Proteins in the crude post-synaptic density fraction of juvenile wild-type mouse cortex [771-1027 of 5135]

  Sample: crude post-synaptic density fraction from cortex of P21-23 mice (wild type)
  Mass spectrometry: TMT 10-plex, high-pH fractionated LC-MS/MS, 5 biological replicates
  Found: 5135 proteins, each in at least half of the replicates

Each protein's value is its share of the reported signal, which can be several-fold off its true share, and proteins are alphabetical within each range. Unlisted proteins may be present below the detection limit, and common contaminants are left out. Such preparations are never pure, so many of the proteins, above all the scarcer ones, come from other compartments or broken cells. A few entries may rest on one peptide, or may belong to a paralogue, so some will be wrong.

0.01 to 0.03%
  ATP-binding cassette sub-family E member 1 (Abce1) [P61222] [usual location: cytoplasm and mitochondrion]
  Lysophosphatidylserine lipase ABHD12 (Abhd12) [Q99LR1] [usual location: endoplasmic reticulum and mitochondrion]
  Isobutyryl-CoA dehydrogenase, mitochondrial (Acad8) [Q9D7B6] [usual location: mitochondrion]
  Very long-chain specific acyl-CoA dehydrogenase, mitochondrial (Acadvl) [P50544] [usual location: mitochondrion]
  Cytosolic acyl coenzyme A thioester hydrolase (Acot7) [Q91V12] [usual location: cytoplasm and cytosol]
  Long-chain-fatty-acid--CoA ligase ACSBG1 (Acsbg1) [Q99PU5] [usual location: cytoplasm and cytoplasmic vesicle]
  Medium-chain acyl-CoA ligase ACSF2, mitochondrial (Acsf2) [Q8VCW8] [usual location: mitochondrion]
  Long-chain-fatty-acid--CoA ligase 1 (Acsl1) [P41216] [usual location: mitochondrion and peroxisome]
  Beta-centractin (Actr1b) [Q8R5C5] [usual location: cytoplasm and cytoskeleton]
  Actin-related protein 3B (Actr3b) [Q641P0] [usual location: cytoplasm and cytoskeleton]
  Adhesion G protein-coupled receptor L1 (Adgrl1) [Q80TR1] [usual location: cell membrane and cell projection]
  Adhesion G protein-coupled receptor L3 (Adgrl3) [Q80TS3] [usual location: cell membrane and postsynaptic cell membrane]
  Arf-GAP with GTPase, ANK repeat and PH domain-containing protein 3 (Agap3) [Q8VHH5] [usual location: cytoplasm]
  S-adenosylhomocysteine hydrolase-like protein 1 (Ahcyl1) [Q80SW1] [usual location: endoplasmic reticulum and cytoplasm]
  Apoptosis-inducing factor 1, mitochondrial (Aifm1) [Q9Z0X1] [usual location: mitochondrion and cytoplasm]
  Delta-1-pyrroline-5-carboxylate synthase (Aldh18a1) [Q9Z110] [usual location: mitochondrion]
  Aldehyde dehydrogenase family 3 member A2 (Aldh3a2) [P47740] [usual location: membrane and microsome membrane]
  Alpha-1,3/1,6-mannosyltransferase ALG2 (Alg2) [Q9DBE8] [usual location: endoplasmic reticulum]
  AP-1 complex subunit gamma-1 (Ap1g1) [P22892] [usual location: Golgi and cytoplasmic vesicle]
  AP-3 complex subunit delta-1 (Ap3d1) [O54774] [usual location: cytoplasm and Golgi]
  ADP-ribosylation factor GTPase-activating protein 1 (Arfgap1) [Q9EPJ9] [usual location: cytoplasm and Golgi]
  Brefeldin A-inhibited guanine nucleotide-exchange protein 2 (Arfgef2) [A2A5R2] [usual location: cytoplasm and membrane]
  Rho GTPase-activating protein 26 (Arhgap26) [Q6ZQ82] [usual location: cell junction and focal adhesion]
  Rho GTPase-activating protein 33 (Arhgap33) [Q80YF9] [usual location: cell membrane]
  Rho GTPase-activating protein 44 (Arhgap44) [Q5SSM3] [usual location: cell projection and dendritic spine]
  Rho GTPase-activating protein 5 (Arhgap5) [P97393] [usual location: cytoplasm and cell membrane]
  ADP-ribosylation factor-like protein 8B (Arl8b) [Q9CQW2] [usual location: late endosome membrane and lysosome]
  Armadillo repeat-containing protein 10 (Armc10) [Q9D0L7] [usual location: endoplasmic reticulum and mitochondrion]
  Actin-related protein 2/3 complex subunit 2 (Arpc2) [Q9CVB6] [usual location: cytoplasm and cytoskeleton]
  Actin-related protein 2/3 complex subunit 4 (Arpc4) [P59999] [usual location: cytoplasm and cytoskeleton]
  Alpha-tubulin N-acetyltransferase 1 (Atat1) [Q8K341] [usual location: cytoplasm and membrane]
  ATP synthase F(1) complex subunit delta, mitochondrial (Atp5f1d) [Q9D3D9] [usual location: mitochondrion]
  ATP synthase F(0) complex subunit e, mitochondrial (Atp5me) [Q06185] [usual location: mitochondrion]
  V-type proton ATPase subunit D (Atp6v1d) [P57746] [usual location: membrane and cytoplasmic vesicle]
  V-type proton ATPase subunit H (Atp6v1h) [Q8BVE3] [usual location: cytoplasmic vesicle and clathrin-coated vesicle membrane]
  Probable phospholipid-transporting ATPase IIA (Atp9a) [O70228] [usual location: early endosome membrane and recycling endosome membrane]
  Ataxin-2-like protein (Atxn2l) [Q7TQH0] [usual location: membrane and cytoplasm]
  Breakpoint cluster region protein (Bcr) [Q6PAJ1] [usual location: postsynaptic density and cell projection]
  BMP/retinoic acid-inducible neural-specific protein 1 (Brinp1) [Q920P3] [usual location: cytoplasm]
  Serine/threonine-protein kinase BRSK1 (Brsk1) [Q5RJI5] [usual location: cytoplasm and nucleus]
  Voltage-dependent calcium channel subunit alpha-2/delta-2 (Cacna2d2) [Q6PHS9] [usual location: membrane]
  Voltage-dependent calcium channel gamma-3 subunit (Cacng3) [Q9JJV5] [usual location: membrane]
  Voltage-dependent calcium channel gamma-8 subunit (Cacng8) [Q8VHW2] [usual location: cell membrane and postsynaptic density membrane]
  Multifunctional protein CAD (Cad) [B2RQC6] [usual location: cytoplasm and nucleus]
  Cell adhesion molecule 2 (Cadm2) [Q8BLQ9] [usual location: cell membrane and synapse]
  Cell adhesion molecule 3 (Cadm3) [Q99N28] [usual location: cell membrane and cell junction]
  Calreticulin (Calr) [P14211] [usual location: endoplasmic reticulum and cytoplasm]
  Calcium/calmodulin-dependent protein kinase kinase 2 (Camkk2) [Q8C078] [usual location: nucleus and cytoplasm]
  Calmodulin-regulated spectrin-associated protein 2 (Camsap2) [Q8C1B1] [usual location: cytoplasm and cytoskeleton]
  F-actin-capping protein subunit alpha-2 (Capza2) [P47754]
  Coiled-coil domain-containing protein 177 (Ccdc177) [Q3UHB8]
  Cell division control protein 42 homolog (Cdc42) [P60766] [usual location: cell membrane and midbody]
  Serine/threonine-protein kinase MRCK alpha (Cdc42bpa) [Q3UU96] [usual location: cytoplasm and cell projection]
  Charged multivesicular body protein 1a (Chmp1a) [Q921W0] [usual location: cytoplasm and endosome membrane]
  Charged multivesicular body protein 2a (Chmp2a) [Q9DB34] [usual location: late endosome membrane and cytoplasm]
  Calmin (Clmn) [Q8C5W0] [usual location: membrane and cytoplasm]
  Mitochondrial disaggregase (Clpb) [Q60649] [usual location: mitochondrion]
  Clathrin light chain B (Cltb) [Q6IRU5] [usual location: cytoplasmic vesicle membrane and membrane]
  CCR4-NOT transcription complex subunit 1 (Cnot1) [Q6ZQ08] [usual location: cytoplasm and p-body]
  Coactosin-like protein (Cotl1) [Q9CQI6] [usual location: cytoplasm and cytoskeleton]
  Copine-6 (Cpne6) [Q9Z140] [usual location: cytoplasm and cell membrane]
  Carnitine O-palmitoyltransferase 1, liver isoform (Cpt1a) [P97742] [usual location: mitochondrion]
  Casein kinase I isoform delta (Csnk1d) [Q9DC28] [usual location: cytoplasm and nucleus]
  Catenin alpha-1 (Ctnna1) [P26231] [usual location: cytoplasm and cytoskeleton]
  Cullin-3 (Cul3) [Q9JLV5] [usual location: nucleus and Golgi]
  Disheveled-associated activator of morphogenesis 2 (Daam2) [Q80U19]
  Dapper homolog 3 (Dact3) [Q0PHV7]
  Dynactin subunit 2 (Dctn2) [Q99KJ8] [usual location: cytoplasm and cytoskeleton]
  Dynactin subunit 3 (Dctn3) [Q9Z0Y1] [usual location: cytoplasm and cytoskeleton]
  Neuronal migration protein doublecortin (Dcx) [O88809] [usual location: cytoplasm and cell projection]
  ATP-dependent RNA helicase DDX19A (Ddx19a) [Q61655] [usual location: cytoplasm and nucleus]
  2,4-dienoyl-CoA reductase [(3E)-enoyl-CoA-producing], mitochondrial (Decr1) [Q9CQ62] [usual location: mitochondrion]
  Diacylglycerol kinase beta (Dgkb) [Q6NS52] [usual location: postsynaptic cell membrane and cell membrane]
  Disco-interacting protein 2 homolog A (Dip2a) [Q8BWT5] [usual location: cell membrane and mitochondrion]
  DnaJ homolog subfamily A member 3, mitochondrial (Dnaja3) [Q99M87] [usual location: mitochondrion and cytoplasm]
  A-type potassium channel modulatory protein DPP6 (Dpp6) [Q9Z218] [usual location: cell membrane]
  Dynein light chain 1, cytoplasmic (Dynll1) [P63168] [usual location: cytoplasm and cytoskeleton]
  Dynein light chain 2, cytoplasmic (Dynll2) [Q9D0M5] [usual location: cytoplasm and cytoskeleton]
  EF-hand domain-containing protein D2 (Efhd2) [Q9D8Y0] [usual location: membrane raft]
  EH domain-containing protein 3 (Ehd3) [Q9QXY6] [usual location: recycling endosome membrane and cell membrane]
  Eukaryotic translation initiation factor 3 subunit A (Eif3a) [P23116] [usual location: cytoplasm and cytoskeleton]
  Eukaryotic translation initiation factor 4 gamma 1 (Eif4g1) [Q6NZJ6] [usual location: cytoplasm and nucleus]
  ER membrane protein complex subunit 1 (Emc1) [Q8C7X2] [usual location: endoplasmic reticulum]
  Exocyst complex component 3 (Exoc3) [Q6KAR6] [usual location: cytoplasm and perinuclear region]
  Exocyst complex component 7 (Exoc7) [O35250] [usual location: cytoplasm and cytosol]
  Exocyst complex component 8 (Exoc8) [Q6PGF7] [usual location: cytoplasm and perinuclear region]
  Nuclease EXOG, mitochondrial (Exog) [Q8C163] [usual location: mitochondrion]
  Constitutive coactivator of PPAR-gamma-like protein 1 (FAM120A) [Q6A0A9] [usual location: cytoplasm and cell membrane]
  Phenylalanine--tRNA ligase alpha subunit (Farsa) [Q8C0C7] [usual location: cytoplasm]
  Protocadherin Fat 3 (Fat3) [Q8BNA6] [usual location: membrane]
  Filamin-A (Flna) [Q8BTM8] [usual location: cytoplasm and cell cortex]
  RNA-binding protein FXR1 (Fxr1) [Q61584] [usual location: cytoplasm and cytoplasmic ribonucleoprotein granule]
  Ras GTPase-activating protein-binding protein 2 (G3bp2) [P97379] [usual location: cytoplasm and stress granule]
  Glutamine amidotransferase-like class 1 domain-containing protein 3, mitochondrial (Gatd3) [Q9D172] [usual location: mitochondrion]
  Ganglioside-induced differentiation-associated protein 1 (Gdap1) [O88741] [usual location: mitochondrion and cytoplasm]
  GDNF family receptor alpha-2 (Gfra2) [O08842] [usual location: cell membrane]
  Guanine nucleotide-binding protein subunit alpha-11 (Gna11) [P21278] [usual location: cell membrane and cytoplasm]
  Guanine nucleotide-binding protein G(olf) subunit alpha (Gnal) [Q8CGK7] [usual location: cell membrane]
  Glycerol-3-phosphate dehydrogenase 1-like protein (Gpd1l) [Q3ULJ0] [usual location: cytoplasm]
  Glutamate receptor 4 (Gria4) [Q9Z2W8] [usual location: cell membrane and postsynaptic cell membrane]
  Beta-adrenergic receptor kinase 1 (Grk2) [Q99MK8] [usual location: cytoplasm and cell membrane]
  Glycogen synthase kinase-3 alpha (Gsk3a) [Q2NL51]
  Eukaryotic peptide chain release factor GTP-binding subunit ERF3A (Gspt1) [Q8R050]
  Histone H4 (H4c1) [P62806] [usual location: nucleus and chromosome]
  E3 ubiquitin-protein ligase HECW1 (Hecw1) [Q8K4P8] [usual location: cytoplasm]
  Very-long-chain 3-oxoacyl-CoA reductase (Hsd17b12) [O70503] [usual location: endoplasmic reticulum]
  Hydroxysteroid dehydrogenase-like protein 2 (Hsdl2) [Q2TPA8] [usual location: peroxisome and mitochondrion]
  Heat shock-related 70 kDa protein 2 (Hspa2) [P17156] [usual location: cytoplasm and cytoskeleton]
  Isocitrate dehydrogenase [NADP], mitochondrial (Idh2) [P54071] [usual location: mitochondrion]
  IgLON family member 5 (Iglon5) [Q8HW98] [usual location: secreted]
  Immunoglobulin superfamily member 8 (Igsf8) [Q8R366] [usual location: cell membrane]
  Inositol polyphosphate-4-phosphatase type I A (Inpp4a) [Q9EPW0] [usual location: early endosome membrane and recycling endosome membrane]
  Ras GTPase-activating-like protein IQGAP2 (Iqgap2) [Q3UQ44]
  IST1 homolog (Ist1) [Q9CX00] [usual location: cytoplasmic vesicle and cytoplasm]
  Inositol-trisphosphate 3-kinase A (Itpka) [Q8R071] [usual location: cytoplasm and cytoskeleton]
  Junctophilin-1 (Jph1) [Q9ET80] [usual location: cell membrane and endoplasmic reticulum]
  Kinesin-like protein KIF3B (Kif3b) [Q61771] [usual location: cytoplasm and cytoskeleton]
  Kinesin heavy chain isoform 5C (Kif5c) [P28738] [usual location: cytoplasm and cytoskeleton]
  Importin subunit beta-1 (Kpnb1) [P70168] [usual location: cytoplasm and nucleus]
  L-lactate dehydrogenase A chain (Ldha) [P06151] [usual location: cytoplasm]
  Lamin-B1 (Lmnb1) [P14733] [usual location: nucleus]
  Serine/threonine-protein kinase LMTK2 (Lmtk2) [Q3TYD6] [usual location: membrane]
  Leucine-rich repeat-containing protein 57 (Lrrc57) [Q9D1G5] [usual location: membrane]
  Leucine-rich repeat flightless-interacting protein 1 (Lrrfip1) [Q3UZ39] [usual location: nucleus and cytoplasm]
  Membrane-associated guanylate kinase, WW and PDZ domain-containing protein 2 (Magi2) [Q9WVQ1] [usual location: cytoplasm and late endosome]
  Membrane-associated guanylate kinase, WW and PDZ domain-containing protein 3 (Magi3) [Q9EQJ9] [usual location: cell membrane and cell junction]
  Microtubule-associated protein 1 light chain 3 alpha (Map1lc3a) [Q91VR7] [usual location: endomembrane system and cytoplasmic vesicle]
  Microtubule-associated protein 1S (Map1s) [Q8C052] [usual location: nucleus and cytoplasm]
  Ensconsin (Map7) [O88735] [usual location: cytoplasm and perinuclear region]
  Microtubule-associated protein RP/EB family member 2 (Mapre2) [Q8R001] [usual location: cytoplasm and cytoskeleton]
  Microtubule-associated protein RP/EB family member 3 (Mapre3) [Q6PER3] [usual location: cytoplasm and cytoskeleton]
  MAP/microtubule affinity-regulating kinase 3 (Mark3) [Q03141] [usual location: cell membrane and cell projection]
  MAP/microtubule affinity-regulating kinase 4 (Mark4) [Q8CIP4] [usual location: cytoplasm and cytoskeleton]
  Methionine--tRNA ligase, cytoplasmic (Mars1) [Q68FL6] [usual location: cytoplasm and cytosol]
  Transport and Golgi organization protein 1 homolog (Mia3) [Q8BI84] [usual location: endoplasmic reticulum]
  E3 ubiquitin-protein ligase MIB2 (Mib2) [Q8R516] [usual location: cytoplasm and endosome]
  Calcium uptake protein 1, mitochondrial (Micu1) [Q8VCX5] [usual location: mitochondrion]
  Methylmalonic aciduria type A homolog, mitochondrial (Mmaa) [Q8C7H1] [usual location: mitochondrion and cytoplasm]
  Myelin-oligodendrocyte glycoprotein (Mog) [Q61885] [usual location: membrane]
  Large ribosomal subunit protein uL11m (Mrpl11) [Q9CQF0] [usual location: mitochondrion]
  Large ribosomal subunit protein mL45 (Mrpl45) [Q9D0Q7] [usual location: mitochondrion]
  Myocardin-related transcription factor B (Mrtfb) [P59759] [usual location: nucleus]
  Moesin (Msn) [P26041] [usual location: cell membrane and cytoplasm]
  Mitochondrial fission regulator 1-like (Mtfr1l) [Q9CWE0] [usual location: mitochondrion]
  Serine/threonine-protein kinase mTOR (Mtor) [Q9JLN9] [usual location: lysosome and endoplasmic reticulum]
  Myosin regulatory light chain 12B (Myl12b) [Q3THE2]
  Unconventional myosin-Ic (Myo1c) [Q9WTI7] [usual location: cytoplasm and nucleus]
  Protein NDRG2 (Ndrg2) [Q9QYG0] [usual location: cytoplasm and perinuclear region]
  NADH dehydrogenase [ubiquinone] 1 beta subcomplex subunit 3 (Ndufb3) [Q9CQZ6] [usual location: mitochondrion]
  NADH dehydrogenase [ubiquinone] 1 beta subcomplex subunit 4 (Ndufb4) [Q9CQC7] [usual location: mitochondrion]
  NADH dehydrogenase [ubiquinone] 1 subunit C2 (Ndufc2) [Q9CQ54] [usual location: mitochondrion]
  NADH dehydrogenase [ubiquinone] iron-sulfur protein 4, mitochondrial (Ndufs4) [Q9CXZ1] [usual location: mitochondrion]
  NADH dehydrogenase [ubiquinone] iron-sulfur protein 7, mitochondrial (Ndufs7) [Q9DC70] [usual location: mitochondrion]
  E3 ubiquitin-protein ligase NEDD4-like (Nedd4l) [Q8CFI0] [usual location: cytoplasm and Golgi]
  NHS-like protein 2 (Nhsl2) [B1AXH1]
  Protein NipSnap homolog 1 (Nipsnap1) [O55125] [usual location: mitochondrion]
  BOS complex subunit NOMO1 (Nomo1) [Q6GQT9] [usual location: endoplasmic reticulum]
  Nucleophosmin (Npm1) [Q61937] [usual location: nucleus and nucleolus]
  Neuronal pentraxin receptor (Nptxr) [Q99J85] [usual location: membrane]
  Neuronal cell adhesion molecule (Nrcam) [Q810U4] [usual location: cell membrane and cell projection]
  Oxysterol-binding protein-related protein 1 (Osbpl1a) [Q91XL9] [usual location: late endosome]
  Serine/threonine-protein kinase PAK 5 (Pak5) [Q8C015] [usual location: mitochondrion and cytoplasm]
  Protein-L-isoaspartate(D-aspartate) O-methyltransferase (Pcmt1) [P23506] [usual location: cytoplasm and cytosol]
  Pyruvate dehydrogenase protein X component, mitochondrial (Pdhx) [Q8BKZ9] [usual location: mitochondrion]
  Profilin-1 (Pfn1) [P62962] [usual location: cytoplasm and cytoskeleton]
  Phosphoglycerate mutase 1 (Pgam1) [Q9DBJ1]
  Phytanoyl-CoA hydroxylase-interacting protein-like (Phyhipl) [Q8BGT8]
  Membrane-associated phosphatidylinositol transfer protein 2 (Pitpnm2) [Q6ZPQ6] [usual location: endomembrane system and cytoplasm]
  Presequence protease, mitochondrial (Pitrm1) [Q8K411] [usual location: mitochondrion]
  Plasminogen receptor (KT) (Plgrkt) [Q9D3P8] [usual location: cell membrane]
  Plexin-B1 (Plxnb1) [Q8CJH3] [usual location: cell membrane]
  Plexin-C1 (Plxnc1) [Q9QZC2] [usual location: membrane]
  Polyribonucleotide nucleotidyltransferase 1, mitochondrial (Pnpt1) [Q8K1R3] [usual location: cytoplasm and mitochondrion]
  Protein phosphatase 1 regulatory subunit 12A (Ppp1r12a) [Q9DBR7] [usual location: cytoplasm and cytoskeleton]
  Apoptosis-stimulating of p53 protein 1 (Ppp1r13b) [Q62415] [usual location: cytoplasm and nucleus]
  Protein phosphatase 1 regulatory subunit 21 (Ppp1r21) [Q3TDD9] [usual location: early endosome]
  Phosphatidylinositol 3,4,5-trisphosphate-dependent Rac exchanger 1 protein (Prex1) [Q69ZK0] [usual location: cytoplasm and cytosol]
  cAMP-dependent protein kinase type I-beta regulatory subunit (Prkar1b) [P12849] [usual location: cell membrane]
  Protein kinase C alpha type (Prkca) [P20444] [usual location: cytoplasm and cell membrane]
  cGMP-dependent protein kinase 2 (Prkg2) [Q61410] [usual location: apical cell membrane and cell membrane]
  Protein PRRC2A (Prrc2a) [Q7TSC1] [usual location: cytoplasm and nucleus]
  Protein PRRC2C (Prrc2c) [Q3TLH4] [usual location: cytoplasm and stress granule]
  26S proteasome regulatory subunit 4 (Psmc1) [P62192] [usual location: cytoplasm and nucleus]
  26S proteasome regulatory subunit 7 (Psmc2) [P46471] [usual location: cytoplasm]
  Paraspeckle component 1 (Pspc1) [Q8R326] [usual location: nucleus and nucleolus]
  Purine-rich element-binding protein gamma (Purg) [Q8R4E6] [usual location: nucleus]
  Rab11 family-interacting protein 5 (Rab11fip5) [Q8R361] [usual location: cytoplasm and recycling endosome membrane]
  Ras-related protein Rab-18 (Rab18) [P35293] [usual location: endoplasmic reticulum and Golgi]
  Ras-related protein Rab-1A (Rab1a) [P62821] [usual location: Golgi and endoplasmic reticulum]
  Rab3 GTPase-activating protein catalytic subunit (Rab3gap1) [Q80UJ7] [usual location: cytoplasm and endoplasmic reticulum]
  Ras-related C3 botulinum toxin substrate 3 (Rac3) [P60764] [usual location: cytoplasm and endomembrane system]
  Ral GTPase-activating protein subunit alpha-1 (Ralgapa1) [Q6GYP7] [usual location: cytoplasm and nucleus]
  RasGAP-activating-like protein 1 (Rasal1) [Q9Z268]
  Ras-specific guanine nucleotide-releasing factor 2 (Rasgrf2) [P70392] [usual location: cytoplasm and cell membrane]
  RB1-inducible coiled-coil protein 1 (Rb1cc1) [Q9ESK9] [usual location: nucleus and cytoplasm]
  RNA binding motif protein, X-linked-like-1 (Rbmxl1) [Q91VM5] [usual location: nucleus]
  Retinol dehydrogenase 14 (Rdh14) [Q9ERI6]
  GTP-binding protein Rheb (Rheb) [Q921J2] [usual location: endomembrane system and lysosome]
  Rho-related GTP-binding protein RhoF (Rhof) [Q8BYP3] [usual location: cell membrane and cytoplasm]
  Rho-related GTP-binding protein RhoG (Rhog) [P84096] [usual location: cell membrane]
  Ras and Rab interactor 1 (Rin1) [Q921Q7] [usual location: cytoplasm and membrane]
  Regulator of microtubule dynamics protein 3 (Rmdn3) [Q3UJU9] [usual location: mitochondrion and cytoplasm]
  Roundabout homolog 2 (Robo2) [Q7TPD3] [usual location: membrane]
  Large ribosomal subunit protein eL21 (Rpl21) [O09167] [usual location: cytoplasm and cytosol]
  Large ribosomal subunit protein eL31 (Rpl31) [P62900] [usual location: cytoplasm]
  Small ribosomal subunit protein uS9 (Rps16) [P14131] [usual location: cytoplasm and nucleus]
  Small ribosomal subunit protein uS12 (Rps23) [P62267] [usual location: cytoplasm and cytosol]
  Ras-related protein R-Ras2 (Rras2) [P62071] [usual location: cell membrane and Golgi]
  RNA-splicing ligase RtcB homolog (Rtcb) [Q99LF4] [usual location: nucleus and cytoplasm]
  Protein SCAI (Scai) [Q8C8N2] [usual location: membrane and nucleus]
  Sodium channel protein type 1 subunit alpha (Scn1a) [A2APX8] [usual location: cell membrane]
  Succinate dehydrogenase [ubiquinone] iron-sulfur subunit, mitochondrial (Sdhb) [Q9CQA3] [usual location: mitochondrion]
  Protein sidekick-2 (Sdk2) [Q6V4S5] [usual location: cell membrane and synapse]
  Semaphorin-7A (Sema7a) [Q9QUR8] [usual location: cell membrane]
  Septin-6 (Septin6) [Q9R1T4] [usual location: cytoplasm and cytoskeleton]
  Sideroflexin-3 (Sfxn3) [Q91V61] [usual location: mitochondrion]
  Signal-induced proliferation-associated 1-like protein 3 (Sipa1l3) [G3X9J0] [usual location: apical cell membrane]
  S-phase kinase-associated protein 1 (Skp1) [Q9WTX5]
  Solute carrier family 12 member 2 (Slc12a2) [P55012] [usual location: basolateral cell membrane]
  Mitochondrial glutamate carrier 2 (Slc25a18) [Q9DB41] [usual location: mitochondrion]
  Sodium- and chloride-dependent GABA transporter 3 (Slc6a11) [P31650] [usual location: cell membrane]
  Sodium/calcium exchanger 2 (Slc8a2) [Q8K596] [usual location: cell membrane and basolateral cell membrane]
  Sphingomyelin phosphodiesterase 3 (Smpd3) [Q9JJY3] [usual location: Golgi and cell membrane]
  Synaptosomal-associated protein 47 (Snap47) [Q8R570] [usual location: endomembrane system and cytoplasm]
  VPS10 domain-containing receptor SorCS2 (Sorcs2) [Q9EPR5] [usual location: cell membrane and cell projection]
  Signal recognition particle subunit SRP68 (Srp68) [Q8BMA6] [usual location: cytoplasm and nucleus]
  SRSF protein kinase 2 (Srpk2) [O54781] [usual location: cytoplasm and nucleus]
  Striatin (Strn) [O55106] [usual location: cytoplasm and membrane]
  Syntaxin-12 (Stx12) [Q9ER00] [usual location: endosome membrane and Golgi]
  TBC1 domain family member 10B (Tbc1d10b) [Q8BHL3] [usual location: cytoplasm]
  Teneurin-1 (Tenm1) [Q9WTS4] [usual location: cell membrane and cytoplasm]
  Transmembrane 9 superfamily member 3 (Tm9sf3) [Q9ET30] [usual location: membrane]
  182 kDa tankyrase-1-binding protein (Tnks1bp1) [P58871] [usual location: nucleus and cytoplasm]
  Mitochondrial import receptor subunit TOM5 homolog (Tomm5) [B1AXP6] [usual location: mitochondrion]
  Triosephosphate isomerase (Tpi1) [P17751] [usual location: cytoplasm]
  Tubulin polymerization-promoting protein (Tppp) [Q7TQD2] [usual location: Golgi and cytoplasm]
  Trafficking protein particle complex subunit 10 (Trappc10) [Q3TLI0] [usual location: Golgi]
  E3 ubiquitin-protein ligase TRIM9 (Trim9) [Q8C7M3] [usual location: cytoplasm and cell projection]
  Tubulin beta-4A chain (Tubb4a) [Q9D6F9] [usual location: cytoplasm and cytoskeleton]
  Tubulin beta-4B chain (Tubb4b) [P68372] [usual location: cytoplasm and cytoskeleton]
  NEDD8-conjugating enzyme Ubc12 (Ube2m) [P61082]
  UTP--glucose-1-phosphate uridylyltransferase (Ugp2) [Q91ZJ5] [usual location: cytoplasm]
  Regulator of nonsense transcripts 1 (Upf1) [Q9EPU0] [usual location: cytoplasm and p-body]
  Cytochrome b-c1 complex subunit 8 (Uqcrq) [Q9CQ69] [usual location: mitochondrion]
  General vesicular transport factor p115 (Uso1) [Q9Z1Z0] [usual location: cytoplasm and cytosol]
  Vesicle-associated membrane protein-associated protein B (Vapb) [Q9QY76] [usual location: endoplasmic reticulum]
  Valine--tRNA ligase (Vars1) [Q9Z1Q9]
  Intermembrane lipid transfer protein VPS13C (Vps13c) [Q8BX70] [usual location: mitochondrion and lipid droplet]
  Vacuolar protein sorting-associated protein 45 (Vps45) [P97390] [usual location: Golgi and endosome membrane]
  Vacuolar protein sorting-associated protein 53 homolog (Vps53) [Q8CCB4] [usual location: Golgi and endosome membrane]
  Actin-binding protein WASF1 (Wasf1) [Q8R5H6] [usual location: cytoplasm and cytoskeleton]
  WD repeat and FYVE domain-containing protein 3 (Wdfy3) [Q6VNB8] [usual location: nucleus and cytoplasm]
  WD repeat-containing protein 37 (Wdr37) [Q8CBE3] [usual location: cytoplasm and nucleus]
  WAS/WASL-interacting protein family member 2 (Wipf2) [Q6PEV3] [usual location: cytoplasm and cytoskeleton]
  Synaptobrevin homolog YKT6 (Ykt6) [Q9CQW1] [usual location: cytoplasm and cytosol]
  ATP-dependent zinc metalloprotease YME1L1 (Yme1l1) [O88967] [usual location: mitochondrion]
  14-3-3 protein theta (Ywhaq) [P68254] [usual location: cytoplasm]